## Caenorhabditis elegans Nuclear speckle splicing regulatory protein 1 homolog (ccdc-55)

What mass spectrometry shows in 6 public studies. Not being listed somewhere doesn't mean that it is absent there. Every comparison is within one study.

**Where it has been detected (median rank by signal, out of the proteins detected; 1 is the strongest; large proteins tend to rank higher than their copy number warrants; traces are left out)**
whole organism  #2800 of 5100 (3 studies, 2700 to 3600)
whole animal  #3200 of 6000 (1 study)
young adult  #3100 of 5400 (1 study)
whole body  #3400 of 5300 (1 study)
L4 larva  #3800 of 6000 (1 study)